**Trim59, Tripartite motif-containing protein 59 in Rattus norvegicus**

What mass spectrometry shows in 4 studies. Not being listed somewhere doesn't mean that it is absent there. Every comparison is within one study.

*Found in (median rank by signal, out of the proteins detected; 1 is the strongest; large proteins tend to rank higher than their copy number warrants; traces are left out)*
• heart primordium | rank 4000 of 7200 (1 study)
• primitive heart tube | rank 4300 of 7100 (1 study)
• INS-1E cells | rank 6600 of 10000 (1 study)

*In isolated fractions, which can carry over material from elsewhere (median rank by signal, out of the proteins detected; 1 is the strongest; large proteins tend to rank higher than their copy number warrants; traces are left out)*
• L6 myoblasts, membranes | rank 1100 of 6200 (1 study)

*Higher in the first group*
• angiotumoroid (tumor cells plus microvascular fragments) vs microvascular fragment spheroid, in angiotumoroids of primary rat breast tumor cells co-cultured with adipose-derived microvascular fragments in low-attachment culture vs spheroids of rat adipose-derived microvascular fragments grown in low-attachment culture: quantified only in Angiotumoroid (n=4)

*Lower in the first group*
• 1 day of differentiation vs undifferentiated myoblasts, in membrane-enriched fraction of rat L6 myoblast cell line differentiated into myotubes: 1.3x (n=3)
• 3 days of differentiation vs undifferentiated myoblasts, in membrane-enriched fraction of rat L6 myoblast cell line differentiated into myotubes: 2.1x (n=3)
• 7-day myotubes vs undifferentiated myoblasts, in membrane-enriched fraction of rat L6 myoblast cell line differentiated into myotubes: 2.9x (n=3)

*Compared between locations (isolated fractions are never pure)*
• membrane fraction vs total lysate, in Rattus norvegicus INS-1E cells: 1.8x higher (n=3)